trpA (Tryptophan synthase alpha chain), Bacillus subtilis

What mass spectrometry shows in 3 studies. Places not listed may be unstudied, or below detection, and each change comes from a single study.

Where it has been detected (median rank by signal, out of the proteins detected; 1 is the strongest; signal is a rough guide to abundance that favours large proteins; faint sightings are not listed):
  pellicle biofilm — #370 of 2500 (1 study)

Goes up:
  Bacillus subtilis strain 168 (KM0) cells grown in mineral salt medium; 75 g/L surfactin (10 min) vs untreated: 2.3x (n=3)
  Bacillus subtilis 168 cells grown in LB; transition phase vs late exponential phase, ymcA deletion: 9.7x (n=4)
  Bacillus subtilis 168 cells grown in LB; ymcA deletion vs (p)ppGpp0 parent, late exponential phase: quantified only in ppGpp0 ΔymcA late exp. (n=4)

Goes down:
  pellicle biofilm of Bacillus subtilis NCIB 3610; 20 h vs 8 h of biofilm growth: 2.2x (n=3)
  pellicle biofilm of Bacillus subtilis NCIB 3610; 32 h vs 8 h of biofilm growth: 2.2x (n=3)